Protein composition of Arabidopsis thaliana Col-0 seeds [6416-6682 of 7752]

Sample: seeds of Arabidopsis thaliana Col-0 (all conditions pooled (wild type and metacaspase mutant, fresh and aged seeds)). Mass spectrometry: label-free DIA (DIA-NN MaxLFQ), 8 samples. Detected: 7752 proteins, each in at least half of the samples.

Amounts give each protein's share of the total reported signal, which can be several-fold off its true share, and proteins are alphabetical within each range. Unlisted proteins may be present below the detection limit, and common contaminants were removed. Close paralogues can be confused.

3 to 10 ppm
- AAO2 (Indole-3-acetaldehyde oxidase)
- ABCB20 (ABC transporter B family member 20)
- ABCI11 (ABC transporter I family member 11, chloroplastic)
- ACR6 (ACT domain-containing protein ACR6)
- ADF7 (Actin-depolymerizing factor 7)
- ADPG1 (Polygalacturonase ADPG1)
- AFP1 (Ninja-family protein AFP1)
- AHB1 (Anaerobic nitrite reductase AHB1)
- AIG2LC (AIG2-like protein C)
- AIL5 (AP2-like ethylene-responsive transcription factor AIL5)
- AIL6 (AP2-like ethylene-responsive transcription factor AIL6)
- ALG3 (Dol-P-Man:Man(5)GlcNAc(2)-PP-Dol alpha-1,3-mannosyltransferase)
- ALIS1 (ALA-interacting subunit 1)
- APK1 (Adenylyl-sulfate kinase 1, chloroplastic)
- APUM2 (Pumilio homolog 2)
- ASF1A (Probable histone chaperone ASF1A)
- ASK1/ASK3 (Shaggy-related protein kinase alpha)
- ASY2 (Meiosis-specific protein ASY2)
- At1g01180 (S-adenosyl-L-methionine-dependent methyltransferases superfamily protein)
- At1g04780 (Ankyrin repeat family protein)
- At1g16930 (F-box/FBD/LRR-repeat protein At1g16930)
- At1g17940 (At1g17940)
- At1g21480 (Exostosin family protein)
- At1g26799 (S-protein homolog)
- At1g30710 (Berberine bridge enzyme-like 9)
- At1g32730 (Electron carrier/iron ion-binding protein)
- At1g53120 (RNA-binding S4 domain-containing protein)
- At1g53460 (At1g53460/T3F20_21)
- At1g54730 (Sugar transporter ERD6-like 5)
- At1g55680 (Transducin/WD40 repeat-like superfamily protein)
- At1g60000 (AT1G60000 protein)
- At1g64385 (At1g64385)
- At1g70190 (F20P5.9 protein)
- At1g71240 (Chromosome-partitioning protein, putative (DUF639))
- At1g74010 (strictosidine synthase)
- At1g75560 (DNA-binding protein)
- At1g75680 (Endoglucanase 10)
- At1g77530 (O-methyltransferase family protein)
- At1g80530 (Major facilitator superfamily protein)
- At2g01460 (P-loop containing nucleoside triphosphate hydrolases superfamily protein)
- At2g13290 (Beta-1,4-N-acetylglucosaminyltransferase family protein)
- At2g16405 (At2g16405)
- At2g16710 (Iron-sulfur assembly protein IscA-like 1, mitochondrial)
- At2g20390 (Cytochrome oxidase complex assembly protein)
- At2g24440 (Expressed protein)
- At2g25270 (Transmembrane protein)
- At2g25730 (Zinc finger FYVE domain protein)
- At2g26920 (At2g26920)
- At2g28360 (SIT4 phosphatase-associated family protein)
- At2g29900 (Presenilin-like protein At2g29900)
- At2g37680 (Glucose-induced degradation-like protein)
- At2g39270 (Probable adenylate kinase 6, chloroplastic)
- At2g40280 (Probable methyltransferase PMT23)
- At2g44660 (Dolichyl pyrophosphate Glc1Man9GlcNAc2 alpha-1,3-glucosyltransferase)
- At2g44710 (At2g44720/F16B22.21)
- At2g46560 (Transducin family protein / WD-40 repeat family protein)
- At3g01980 (NAD(P)-binding Rossmann-fold superfamily protein)
- At3g02490 (Pentatricopeptide repeat-containing protein At3g02490, mitochondrial)
- At3g12350 (F-box protein At3g12350)
- At3g19870 (AP-5 complex subunit beta-like protein)
- At3g20890 (RNA-binding (RRM/RBD/RNP motifs) family protein)
- At3g24670 (Probable pectate lyase 10)
- At3g45310 (Thiol protease aleurain-like)
- At3g47010 (Glycosyl hydrolase family protein)
- At3g49140 (Uncharacterized protein At3g49140)
- At3g50370 (Uncharacterized protein)
- At3g50520 (Phosphoglycerate mutase-like protein 4)
- At3g51090 (Coiled-coil 90B-like protein (DUF1640))
- At3g56720 (At3g56720)
- At3g59650 (Large ribosomal subunit protein mL43)
- At4g01210 (Glycosyl transferase family 1 protein)
- At4g01650 (Polyketide cyclase / dehydrase and lipid transport protein)
- At4g03010 (Leucine-rich repeat family protein)
- At4g04190 (Transmembrane protein)
- At4g04940 (Putative WD-repeat membrane protein)
- At4g10330 (Glycine-rich protein)
- At4g10730 (Protein kinase superfamily protein)
- At4g11810 (SPX domain-containing membrane protein At4g11810)
- At4g12830 (AT4g12830/T20K18_180)
- At4g20800 (Berberine bridge enzyme-like 17)
- At4g22740 (AT4g22740/T12H17_130)
- At4g24730 (Manganese-dependent ADP-ribose/CDP-alcohol diphosphatase)
- At4g25770 (Alpha/beta-Hydrolases superfamily protein)
- At4g26965 (NADH dehydrogenase [ubiquinone] 1 alpha subcomplex subunit 12)
- At4g30100 (P-loop containing nucleoside triphosphate hydrolases superfamily protein)
- At4g30620 (Nucleoid-associated protein At4g30620, chloroplastic)
- At4g30780 (ATP-dependent DNA helicase)
- At4g32610 (Copper ion binding protein)
- At4g32870 (At4g32870)
- At4g35140 (Transducin/WD40 repeat-like superfamily protein)
- At4g39420 (Spatacsin carboxy-terminus protein)
- At5g02590 (Tetratricopeptide repeat (TPR)-like superfamily protein)
- At5g08650 (Translation factor GUF1 homolog, chloroplastic)
- At5g14540 (AT5G14540 protein)
- At5g16890 (Exostosin family protein)
- At5g22100 (Probable RNA 3'-terminal phosphate cyclase-like protein)
- At5g26760 (Putative RNA polymerase II subunit B1 CTD phosphatase RPAP2 homolog)
- At5g27390 (Tagatose-6-phosphate ketose/aldose isomerase, putative (Mog1/PsbP/DUF1795-like photosystem II reaction center PsbP family protein))
- At5g27450 (Mevalonate kinase)
- At5g38840 (Kanadaptin-like protein)
- At5g38960 (Putative germin-like protein subfamily 1 member 12)
- At5g40670 (Cystinosin homolog)
- At5g53045 (At5g53043)
- At5g59500 (Protein C-terminal S-isoprenylcysteine carboxyl O-methyltransferase)
- At5g59540 (1-aminocyclopropane-1-carboxylate oxidase homolog 12)
- At5g66330 (Leucine-rich repeat (LRR) family protein)
- At5g66430 (S-adenosyl-L-methionine-dependent methyltransferases superfamily protein)
- ATG13B (Autophagy-related protein 13b)
- ATG18F (Autophagy-related protein 18f)
- ATRADA (DNA repair protein RadA-like protein)
- BASS4 (Probable sodium/metabolite cotransporter BASS4, chloroplastic)
- BG1 (Probable glucan endo-1,3-beta-glucosidase BG1)
- BHLH13 (Transcription factor bHLH13)
- BLI (Protein BLISTER)
- BON1 (Protein BONZAI 1)
- BRCC36A (At1g80210/F18B13_28)
- BSH (Chromatin structure-remodeling complex protein BSH)
- BSK2 (Serine/threonine-protein kinase BSK2)
- BZIP69 (At1g06070)
- CABIN1 (Calcineurin-binding protein 1)
- CAR10 (Protein C2-DOMAIN ABA-RELATED 10)
- CAT8 (Cationic amino acid transporter 8, vacuolar)
- CBSCBSPB3 (CBS domain-containing protein CBSCBSPB3)
- CBSDUFCH2 (DUF21 domain-containing protein At1g55930, chloroplastic)
- CCR4-4 (Carbon catabolite repressor protein 4 homolog 4)
- CCX2 (Cation/calcium exchanger 2)
- CDKG2 (cyclin-dependent kinase)
- CPN60A2 (Chaperonin 60 subunit alpha 2, chloroplastic)
- CRK2 (Cysteine-rich receptor-like protein kinase 2)
- CRRSP55 (Cysteine-rich repeat secretory protein 55)
- CTF2B (FAD/NAD(P)-binding oxidoreductase family protein)
- CYP96A11 (Cytochrome P450, family 96, subfamily A, polypeptide 11)
- DCR (BAHD acyltransferase DCR)
- DGK1 (Diacylglycerol kinase 1)
- DL3140C (Pentatricopeptide repeat (PPR) superfamily protein)
- DTX10 (Protein DETOXIFICATION 10)
- DTX12 (Protein DETOXIFICATION 12)
- DTX40 (Protein DETOXIFICATION 40)
- DWA2 (WD repeat-containing protein DWA2)
- DY1 (Thermosome subunit gamma)
- EMB1273 (Embryo defective 1273)
- EMB2369 (Leucine--tRNA ligase, chloroplastic/mitochondrial)
- EMB86 (Alanine--tRNA ligase, chloroplastic/mitochondrial)
- ENAP2 (Trihelix transcription factor ENAP2)
- ENDO3 (Endonuclease 3)
- ERF1-3 (Eukaryotic peptide chain release factor subunit 1-3)
- EXL6 (GDSL esterase/lipase EXL6)
- EXPA21 (Expansin-A21)
- F4F15.90 (ARM repeat superfamily protein)
- F6D8.36 (At1g52420)
- FBP1 (Folate-binding protein 1)
- FHIT (Bifunctional bis(5'-adenosyl)-triphosphatase/adenylylsulfatase FHIT)
- FHY3 (Protein FAR-RED ELONGATED HYPOCOTYL 3)
- FKBP42 (Peptidyl-prolyl cis-trans isomerase FKBP42)
- GEK1 (D-aminoacyl-tRNA deacylase)
- gpmA2 (2,3-bisphosphoglycerate-dependent phosphoglycerate mutase 2)
- GPT (UDP-N-acetylglucosamine--dolichyl-phosphate N-acetylglucosaminephosphotransferase)
- GPX8 (Probable glutathione peroxidase 8)
- GRDP1 (Glycine-rich domain-containing protein 1)
- HAKAI (E3 ubiquitin-protein ligase HAKAI homolog)
- HCF101 (Fe-S cluster assembly factor HCF101, chloroplastic)
- HIPP06 (Heavy metal-associated isoprenylated plant protein 6)
- HIRD11 (Dehydrin HIRD11)
- HISN7 (Bifunctional phosphatase IMPL2, chloroplastic)
- HMG2 (3-hydroxy-3-methylglutaryl-coenzyme A reductase 2)
- HMGA (HMG-Y-related protein A)
- HSPRO2 (Nematode resistance protein-like HSPRO2)
- HY2 (Phytochromobilin:ferredoxin oxidoreductase, chloroplastic)
- IPK1 (Inositol-pentakisphosphate 2-kinase)
- IQD30 (Protein IQ-DOMAIN 30)
- IREH1 (Probable serine/threonine protein kinase IREH1)
- IRX10L (Probable beta-1,4-xylosyltransferase IRX10L)
- JMJ25 (Lysine-specific demethylase JMJ25)
- KIN14E (Kinesin-like protein KIN-14E)
- KIN17 (KIN17-like protein)
- LARP1C (La-related protein 1C)
- LEC (Lectin-like protein LEC)
- LLP (Lectin-like protein)
- LOG8 (Cytokinin riboside 5'-monophosphate phosphoribohydrolase LOG8)
- LOH3 (Ceramide synthase 1 LOH3)
- LSM1B (Sm-like protein LSM1B)
- LTPG29 (Non-specific lipid transfer protein GPI-anchored 29)
- MAA3 (Probable helicase MAGATAMA 3)
- MASP1 (At4g03260)
- MDC12.22 (At5g63250)
- MJH22.6 (Complex I assembly factor TIMMDC1, mitochondrial)
- MKK3 (Mitogen-activated protein kinase kinase 3)
- MLO1 (MLO-like protein 1)
- MRG21.7 (AT5g62650/MRG21_7)
- MRH10.13 (HAD superfamily, subfamily IIIB acid phosphatase)
- MRN17.5 (ARM repeat superfamily protein)
- MSJ1.2 (Dbj|BAA96220.1)
- MSL10 (Mechanosensitive ion channel protein 10)
- MTB (N6-adenosine-methyltransferase non-catalytic subunit MTB)
- MTERF12 (Mitochondrial transcription termination factor family protein)
- MTERF24 (F19K23.4 protein)
- MTERF7 (Mitochondrial transcription termination factor family protein)
- MTERF8 (Transcription termination factor MTERF8, chloroplastic)
- MUD21.5 (Ran-binding protein in the microtubule-organising centre protein)
- MUP24.1 (Threonylcarbamoyl-AMP synthase)
- NADK2 (NAD kinase 2, chloroplastic)
- NAT12 (Nucleobase-ascorbate transporter 12)
- NEDD1 (Protein NEDD1)
- NFYB6 (Nuclear transcription factor Y subunit B-6)
- NOC2 (Nucleolar complex-associated protein 2)
- NOC4 (Protein NUCLEOLAR COMPLEX ASSOCIATED 4)
- NUDT20 (Nudix hydrolase 20, chloroplastic)
- OSB3 (Protein OSB3, chloroplastic/mitochondrial)
- P4H7 (Probable prolyl 4-hydroxylase 7)
- PAO5 (Probable polyamine oxidase 5)
- PCP2 (F6A14.6 protein)
- PER52 (Peroxidase 52)
- PEX10 (Peroxisome biogenesis factor 10)
- PHOX3 (Protein PHOX3)
- PILS2 (Protein PIN-LIKES 2)
- PIR (Protein PIR)
- PME49 (Probable pectinesterase 49)
- PME5 (Pectinesterase 5)
- POLD2 (DNA polymerase delta small subunit)
- PPAN (Peter Pan-like protein)
- PRFB1 (Peptide chain release factor PrfB1, chloroplastic)
- PSBR (Photosystem II 10 kDa polypeptide, chloroplastic)
- PUB46 (Putative U-box domain-containing protein 46)
- PYL9 (Abscisic acid receptor PYL9)
- QS (Quinolinate synthase, chloroplastic)
- QUA2 (Probable pectin methyltransferase QUA2)
- RD29A (Low-temperature-induced 78 kDa protein)
- RER1A (Protein RER1A)
- RH14 (DEAD-box ATP-dependent RNA helicase 14)
- RH16 (DEAD-box ATP-dependent RNA helicase 16)
- RH18 (DEAD-box ATP-dependent RNA helicase 18)
- RH30 (DEAD-box ATP-dependent RNA helicase 30)
- RLT2 (Homeobox-DDT domain protein RLT2)
- RMR2 (Receptor homology region, transmembrane domain- and RING domain-containing protein 2)
- RRP46 (Exosome complex exonuclease RRP46 homolog)
- S-ACP-DES3 (Stearoyl-[acyl-carrier-protein] 9-desaturase 3, chloroplastic)
- SAP (Transcriptional regulator STERILE APETALA)
- SBE3 (1,4-alpha-glucan-branching enzyme 3, chloroplastic/amyloplastic)
- SCC2 (Sister chromatid cohesion protein SCC2)
- SCL13 (Scarecrow-like protein 13)
- SDH2-2 (Succinate dehydrogenase [ubiquinone] iron-sulfur subunit 2, mitochondrial)
- SECA2 (Protein translocase subunit SECA2, chloroplastic)
- SEI2 (Seipin-2)
- SKI3 (Tetratricopeptide repeat protein SKI3)
- SMAX1 (Protein SUPPRESSOR OF MAX2 1)
- SMD1A (Small nuclear ribonucleoprotein SmD1a)
- SOT18 (Cytosolic sulfotransferase 18)
- SRK2D (Serine/threonine-protein kinase SRK2D)
- STL1 (Probable glycosyltransferase STELLO1)
- STN8 (Serine/threonine-protein kinase STN8, chloroplastic)
- SUN3 (SUN domain-containing protein 3)
- SWI3D (SWI/SNF complex subunit SWI3D)
- SYCO (Cysteine--tRNA ligase, chloroplastic/mitochondrial)
- SYP41 (Tlg2p-like protein a)
- TBL16 (Protein trichome birefringence-like 16)
- TCHQD (Glutathione S-transferase TCHQD)
- THADA (Thyroid adenoma-associated-like protein)
- THIM (Hydroxyethylthiazole kinase)
- UBP9 (Ubiquitin carboxyl-terminal hydrolase 9)
- UGT79B2 (UDP-glycosyltransferase 79B2)
- UGT86A2 (UDP-glycosyltransferase 86A2)
- VGDH2 (Probable pectinesterase/pectinesterase inhibitor VGDH2)
- VPS24-1 (Vacuolar protein sorting-associated protein 24 homolog 1)
- VPS37-2 (Vacuolar protein-sorting-associated protein 37 homolog 2)
- WNK6 (Probable serine/threonine-protein kinase WNK6)
- YCF37 (At2g23670/F26B6.32)
- YY1 (Zinc finger transcription factor YY1)